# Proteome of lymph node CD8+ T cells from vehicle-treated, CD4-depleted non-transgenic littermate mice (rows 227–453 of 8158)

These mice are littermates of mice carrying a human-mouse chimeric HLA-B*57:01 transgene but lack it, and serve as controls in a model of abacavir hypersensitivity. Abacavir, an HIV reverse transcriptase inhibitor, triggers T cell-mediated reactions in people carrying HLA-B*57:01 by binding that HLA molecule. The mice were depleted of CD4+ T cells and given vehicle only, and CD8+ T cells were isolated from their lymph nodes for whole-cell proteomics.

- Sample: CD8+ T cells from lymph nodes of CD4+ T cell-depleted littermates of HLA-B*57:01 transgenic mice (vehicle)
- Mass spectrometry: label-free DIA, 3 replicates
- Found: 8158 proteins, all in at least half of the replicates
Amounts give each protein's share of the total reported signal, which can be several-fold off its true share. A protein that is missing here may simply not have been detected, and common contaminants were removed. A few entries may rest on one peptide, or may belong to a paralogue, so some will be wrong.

- Psmb8 (Proteasome subunit beta type-8) [0.041%]
- Ezr (Ezrin) [0.041%]
- Psme2 (Proteasome activator complex subunit 2) [0.041%]
- Psmb1 (Proteasome subunit beta type-1) [0.041%]
- Rps25 (Small ribosomal subunit protein eS25) [0.041%]
- Ppib (Peptidyl-prolyl cis-trans isomerase B) [0.041%]
- Prdx2 (Peroxiredoxin-2) [0.041%]
- Rpl15 (Large ribosomal subunit protein eL15) [0.04%]
- Myl12b (Myosin regulatory light chain 12B) [0.04%]
- Snrpb (Small nuclear ribonucleoprotein-associated protein B) [0.04%]
- Sp100 (Nuclear autoantigen Sp-100) [0.04%]
- Rps21 (Small ribosomal subunit protein eS21) [0.04%]
- Ddx21 (Nucleolar RNA helicase 2) [0.04%]
- Fermt3 (Fermitin family homolog 3) [0.04%]
- Hnrnpab (Heterogeneous nuclear ribonucleoprotein A/B) [0.039%]
- Nhp2 (H/ACA ribonucleoprotein complex subunit 2) [0.039%]
- Tcp1 (T-complex protein 1 subunit alpha) [0.039%]
- Syncrip (Heterogeneous nuclear ribonucleoprotein Q) [0.039%]
- Psma6 (Proteasome subunit alpha type-6) [0.039%]
- Tbca (Tubulin-specific chaperone A) [0.039%]
- Slc25a11 (Mitochondrial 2-oxoglutarate/malate carrier protein) [0.039%]
- Rpl5 (Large ribosomal subunit protein uL18) [0.039%]
- Ssb (Lupus La protein homolog) [0.039%]
- Rps10 (Small ribosomal subunit protein eS10) [0.039%]
- Hdgf (Hepatoma-derived growth factor) [0.038%]
- Atp5f1e (ATP synthase F(1) complex subunit epsilon, mitochondrial) [0.038%]
- Rps12 (Small ribosomal subunit protein eS12) [0.038%]
- Sf1 (Splicing factor 1) [0.038%]
- H2-Q8 (H-2 class I histocompatibility antigen, Q8 alpha chain) [0.038%]
- Acat1 (Acetyl-CoA acetyltransferase, mitochondrial) [0.038%]
- Clic1 (Chloride intracellular channel protein 1) [0.038%]
- Psma3 (Proteasome subunit alpha type-3) [0.037%]
- Atp5f1d (ATP synthase F(1) complex subunit delta, mitochondrial) [0.037%]
- Nherf1 (Na(+)/H(+) exchange regulatory cofactor NHE-RF1) [0.037%]
- Cltc (Clathrin heavy chain 1) [0.037%]
- Ptpn6 (Tyrosine-protein phosphatase non-receptor type 6) [0.037%]
- Celf2 (CUGBP Elav-like family member 2) [0.037%]
- Got2 (Aspartate aminotransferase, mitochondrial) [0.037%]
- Hspa9 (Stress-70 protein, mitochondrial) [0.037%]
- Flna (Filamin-A) [0.037%]
- Ranbp1 (Ran-specific GTPase-activating protein) [0.036%]
- Capza1 (F-actin-capping protein subunit alpha-1) [0.036%]
- Rbmxl1 (RNA binding motif protein, X-linked-like-1) [0.036%]
- P4hb (Protein disulfide-isomerase) [0.036%]
- Cnn2 (Calponin-2) [0.036%]
- Hspa5 (Endoplasmic reticulum chaperone BiP) [0.036%]
- Tardbp (TAR DNA-binding protein 43) [0.036%]
- Hnrnpa0 (Heterogeneous nuclear ribonucleoprotein A0) [0.036%]
- Eef1b (Elongation factor 1-beta) [0.035%]
- Rpl30 (Large ribosomal subunit protein eL30) [0.035%]
- Ptbp3 (Polypyrimidine tract-binding protein 3) [0.035%]
- Srsf2 (Serine/arginine-rich splicing factor 2) [0.035%]
- Septin1 (Septin-1) [0.035%]
- Atp5po (ATP synthase peripheral stalk subunit OSCP, mitochondrial) [0.035%]
- Cbr1 (Carbonyl reductase [NADPH] 1) [0.035%]
- Uqcrc2 (Cytochrome b-c1 complex subunit 2, mitochondrial) [0.035%]
- Cct8 (T-complex protein 1 subunit theta) [0.035%]
- Pgam1 (Phosphoglycerate mutase 1) [0.035%]
- Cd8b (T-cell surface glycoprotein CD8 beta chain) [0.035%]
- Atic (Bifunctional purine biosynthesis protein ATIC) [0.034%]
- Atp5me (ATP synthase F(0) complex subunit e, mitochondrial) [0.034%]
- Ppp2r1a (Serine/threonine-protein phosphatase 2A 65 kDa regulatory subunit A alpha isoform) [0.034%]
- U2af2 (Splicing factor U2AF 65 kDa subunit) [0.034%]
- Etfb (Electron transfer flavoprotein subunit beta) [0.034%]
- Sap18 (Histone deacetylase complex subunit SAP18) [0.034%]
- Arpc3 (Actin-related protein 2/3 complex subunit 3) [0.034%]
- Dpysl2 (Dihydropyrimidinase-related protein 2) [0.034%]
- Rab5c (Ras-related protein Rab-5C) [0.034%]
- Anp32e (Acidic leucine-rich nuclear phosphoprotein 32 family member E) [0.033%]
- Septin7 (Septin-7) [0.033%]
- Prpf19 (Pre-mRNA-processing factor 19) [0.033%]
- Cnbp (CCHC-type zinc finger nucleic acid binding protein) [0.033%]
- Khsrp (Far upstream element-binding protein 2) [0.033%]
- Tra2b (Transformer-2 protein homolog beta) [0.033%]
- Arl6ip5 (PRA1 family protein 3) [0.033%]
- Cct4 (T-complex protein 1 subunit delta) [0.033%]
- Prkar1a (cAMP-dependent protein kinase type I-alpha regulatory subunit) [0.033%]
- Rpl18a (Large ribosomal subunit protein eL20) [0.033%]
- Gnai3 (Guanine nucleotide-binding protein G(i) subunit alpha-3) [0.033%]
- Gsr (Glutathione reductase, mitochondrial) [0.033%]
- Arpc1b (Actin-related protein 2/3 complex subunit 1B) [0.032%]
- H2bc21 (Histone H2B type 2-E) [0.032%]
- Cpsf2 (Cleavage and polyadenylation specificity factor subunit 2) [0.032%]
- Actr3 (Actin-related protein 3) [0.032%]
- Tln1 (Talin-1) [0.032%]
- Iqgap1 (Ras GTPase-activating-like protein IQGAP1) [0.032%]
- Shmt2 (Serine hydroxymethyltransferase, mitochondrial) [0.032%]
- Cyrib (CYFIP-related Rac1 interactor B) [0.032%]
- Il16 (Pro-interleukin-16) [0.032%]
- Dguok (Deoxyguanosine kinase, mitochondrial) [0.032%]
- Etfa (Electron transfer flavoprotein subunit alpha, mitochondrial) [0.031%]
- Twf2 (Twinfilin-2) [0.031%]
- Cox7c (Cytochrome c oxidase subunit 7C, mitochondrial) [0.031%]
- Dlst (Dihydrolipoyllysine-residue succinyltransferase component of 2-oxoglutarate dehydrogenase complex, mitochondrial) [0.031%]
- Cox4i1 (Cytochrome c oxidase subunit 4 isoform 1, mitochondrial) [0.031%]
- Uqcrb (Cytochrome b-c1 complex subunit 7) [0.031%]
- Thumpd1 (THUMP domain-containing protein 1) [0.031%]
- Psmb4 (Proteasome subunit beta type-4) [0.03%]
- Acadl (Long-chain specific acyl-CoA dehydrogenase, mitochondrial) [0.03%]
- Sf3b3 (Splicing factor 3B subunit 3) [0.03%]
- Rbbp7 (Histone-binding protein RBBP7) [0.03%]
- Atp1a1 (Sodium/potassium-transporting ATPase subunit alpha-1) [0.03%]
- Kpnb1 (Importin subunit beta-1) [0.03%]
- Rplp0 (Large ribosomal subunit protein uL10) [0.03%]
- Ube2i (SUMO-conjugating enzyme UBC9) [0.03%]
- Cct6a (T-complex protein 1 subunit zeta) [0.029%]
- Pdhb (Pyruvate dehydrogenase E1 component subunit beta, mitochondrial) [0.029%]
- Prdx5 (Peroxiredoxin-5, mitochondrial) [0.029%]
- Txn (Thioredoxin) [0.029%]
- Ldhb (L-lactate dehydrogenase B chain) [0.029%]
- Uqcrq (Cytochrome b-c1 complex subunit 8) [0.029%]
- Pgm2 (Phosphopentomutase) [0.029%]
- Vdac2 (Non-selective voltage-gated ion channel VDAC2) [0.029%]
- Septin9 (Septin-9) [0.029%]
- Rps6 (Small ribosomal subunit protein eS6) [0.029%]
- Nop58 (Nucleolar protein 58) [0.029%]
- Sf3b2 (Splicing factor 3B subunit 2) [0.029%]
- Tufm (Elongation factor Tu, mitochondrial) [0.029%]
- Eef1g (Elongation factor 1-gamma) [0.029%]
- Ywhaq (14-3-3 protein theta) [0.029%]
- Park7 (Parkinson disease protein 7 homolog) [0.028%]
- Snrpg (Small nuclear ribonucleoprotein G) [0.028%]
- C1qbp (Complement component 1 Q subcomponent-binding protein, mitochondrial) [0.028%]
- Capza2 (F-actin-capping protein subunit alpha-2) [0.028%]
- Rbbp4 (Histone-binding protein RBBP4) [0.028%]
- Smyd5 (Protein-lysine N-trimethyltransferase SMYD5) [0.028%]
- Sh3kbp1 (SH3 domain-containing kinase-binding protein 1) [0.028%]
- Tubb4b (Tubulin beta-4B chain) [0.028%]
- Psmc1 (26S proteasome regulatory subunit 4) [0.028%]
- Fus (RNA-binding protein FUS) [0.028%]
- Sp110 (Sp110 nuclear body protein) [0.028%]
- Dpy30 (Protein dpy-30 homolog) [0.028%]
- Myo1g (Unconventional myosin-Ig) [0.028%]
- Pdha1 (Pyruvate dehydrogenase E1 component subunit alpha, somatic form, mitochondrial) [0.028%]
- Rcc1 (Regulator of chromosome condensation) [0.028%]
- H1-2 (Histone H1.2) [0.028%]
- Mbnl1 (Muscleblind-like protein 1) [0.028%]
- Pabpc1 (Polyadenylate-binding protein 1) [0.028%]
- Phgdh (D-3-phosphoglycerate dehydrogenase) [0.028%]
- Canx (Calnexin) [0.027%]
- Mns1 (Meiosis-specific nuclear structural protein 1) [0.027%]
- Atp5pb (ATP synthase peripheral stalk subunit b, mitochondrial) [0.026%]
- Cct2 (T-complex protein 1 subunit beta) [0.026%]
- Hadhb (Trifunctional enzyme subunit beta, mitochondrial) [0.026%]
- Zyx (Zyxin) [0.026%]
- Serbp1 (SERPINE1 mRNA-binding protein 1) [0.026%]
- Mthfd1l (Monofunctional C1-tetrahydrofolate synthase, mitochondrial) [0.026%]
- Thoc6 (THO complex subunit 6 homolog) [0.026%]
- Arhgef1 (Rho guanine nucleotide exchange factor 1) [0.026%]
- Pgls (6-phosphogluconolactonase) [0.025%]
- Sars1 (Serine--tRNA ligase, cytoplasmic) [0.025%]
- Vasp (Vasodilator-stimulated phosphoprotein) [0.025%]
- Hnrnpul2 (Heterogeneous nuclear ribonucleoprotein U-like protein 2) [0.025%]
- Lck (Proto-oncogene tyrosine-protein kinase LCK) [0.025%]
- Bin2 (Bridging integrator 2) [0.025%]
- Ndufc2 (NADH dehydrogenase [ubiquinone] 1 subunit C2) [0.025%]
- Gpi (Glucose-6-phosphate isomerase) [0.025%]
- Prps1 (Ribose-phosphate pyrophosphokinase 1) [0.025%]
- Rpl32 (Large ribosomal subunit protein eL32) [0.024%]
- Tubb3 (Tubulin beta-3 chain) [0.024%]
- Mthfd1 (C-1-tetrahydrofolate synthase, cytoplasmic) [0.024%]
- Rpl17 (Large ribosomal subunit protein uL22) [0.024%]
- Gdi2 (Rab GDP dissociation inhibitor beta) [0.024%]
- Dhx15 (ATP-dependent RNA helicase DHX15) [0.024%]
- Slc25a12 (Electrogenic aspartate/glutamate antiporter SLC25A12, mitochondrial) [0.024%]
- Gar1 (H/ACA ribonucleoprotein complex subunit 1) [0.024%]
- Dnaja2 (DnaJ homolog subfamily A member 2) [0.024%]
- Nsfl1c (NSFL1 cofactor p47) [0.024%]
- Dld (Dihydrolipoyl dehydrogenase, mitochondrial) [0.024%]
- Cmas (N-acylneuraminate cytidylyltransferase) [0.024%]
- Rpl24 (Large ribosomal subunit protein eL24) [0.024%]
- Npm3 (Nucleoplasmin-3) [0.024%]
- Mri1 (Methylthioribose-1-phosphate isomerase) [0.024%]
- Cyb5a (Cytochrome b5) [0.024%]
- Septin6 (Septin-6) [0.023%]
- Hnrnpa1 (Heterogeneous nuclear ribonucleoprotein A1) [0.023%]
- Dhx9 (ATP-dependent RNA helicase A) [0.023%]
- Dcps (m7GpppX diphosphatase) [0.023%]
- Cept1 (Choline/ethanolaminephosphotransferase 1) [0.023%]
- Dek (Protein DEK) [0.023%]
- Tap2 (Antigen peptide transporter 2) [0.023%]
- Cdc42 (Cell division control protein 42 homolog) [0.023%]
- Trim28 (Transcription intermediary factor 1-beta) [0.023%]
- Mcpt3 (Mast cell protease 3) [0.023%]
- Psma7 (Proteasome subunit alpha type-7) [0.023%]
- Phb2 (Prohibitin-2) [0.023%]
- Alb (Albumin) [0.023%]
- Ganab (Neutral alpha-glucosidase AB) [0.023%]
- Esd (S-formylglutathione hydrolase) [0.023%]
- Wipf1 (WAS/WASL-interacting protein family member 1) [0.023%]
- Ndufs3 (NADH dehydrogenase [ubiquinone] iron-sulfur protein 3, mitochondrial) [0.023%]
- Nup210 (Nuclear pore membrane glycoprotein 210) [0.023%]
- Trnt1 (CCA tRNA nucleotidyltransferase 1, mitochondrial) [0.022%]
- Ndufb11 (NADH dehydrogenase [ubiquinone] 1 beta subcomplex subunit 11, mitochondrial) [0.022%]
- Pa2g4 (Proliferation-associated protein 2G4) [0.022%]
- Cct5 (T-complex protein 1 subunit epsilon) [0.022%]
- Pnp (Purine nucleoside phosphorylase) [0.022%]
- Arpc5l (Actin-related protein 2/3 complex subunit 5-like protein) [0.022%]
- Top2b (DNA topoisomerase 2-beta) [0.022%]
- Cd3e (T-cell surface glycoprotein CD3 epsilon chain) [0.022%]
- Me2 (NAD-dependent malic enzyme, mitochondrial) [0.022%]
- Hadha (Trifunctional enzyme subunit alpha, mitochondrial) [0.021%]
- Eef1d (Elongation factor 1-delta) [0.021%]
- Cd8a (T-cell surface glycoprotein CD8 alpha chain) [0.021%]
- Cbx1 (Chromobox protein homolog 1) [0.021%]
- Srm (Spermidine synthase) [0.021%]
- Rplp2 (Large ribosomal subunit protein P2) [0.021%]
- Gatd3 (Glutamine amidotransferase-like class 1 domain-containing protein 3, mitochondrial) [0.021%]
- Hdgfl3 (Hepatoma-derived growth factor-related protein 3) [0.021%]
- Bag5 (BAG family molecular chaperone regulator 5) [0.021%]
- Ddost (Dolichyl-diphosphooligosaccharide--protein glycosyltransferase 48 kDa subunit) [0.021%]
- Apex1 (DNA repair nuclease/redox regulator APEX1) [0.021%]
- Sptbn1 (Spectrin beta chain, non-erythrocytic 1) [0.021%]
- Vapa (Vesicle-associated membrane protein-associated protein A) [0.021%]
- Ak2 (Adenylate kinase 2, mitochondrial) [0.021%]
- Supt16h (FACT complex subunit SPT16) [0.021%]
- Rab1b (Ras-related protein Rab-1B) [0.021%]
- H2-Q7/H2-Q9 (H-2 class I histocompatibility antigen, Q7 alpha chain) [0.021%]
- Idh3a (Isocitrate dehydrogenase [NAD] subunit alpha, mitochondrial) [0.021%]
- Anxa11 (Annexin A11) [0.021%]
- Mta2 (Metastasis-associated protein MTA2) [0.021%]
- Aldh9a1 (4-trimethylaminobutyraldehyde dehydrogenase) [0.021%]
- Ogdh (2-oxoglutarate dehydrogenase complex component E1) [0.02%]
- Cand1 (Cullin-associated NEDD8-dissociated protein 1) [0.02%]
- Nolc1 (Nucleolar and coiled-body phosphoprotein 1) [0.02%]
- Cct7 (T-complex protein 1 subunit eta) [0.02%]
- Rbm8a (RNA-binding protein 8A) [0.02%]